Title: znf318 (Zinc finger protein 318), Danio rerio

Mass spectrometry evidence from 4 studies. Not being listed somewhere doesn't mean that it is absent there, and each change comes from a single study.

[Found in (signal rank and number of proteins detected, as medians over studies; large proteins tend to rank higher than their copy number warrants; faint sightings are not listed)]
• embryo | no. 1900 of 7700 (1 study)
• PAC2 cells | no. 2500 of 6400 (1 study)
• larva | no. 3600 of 6000 (1 study)
• liver | no. 3600 of 5200 (1 study)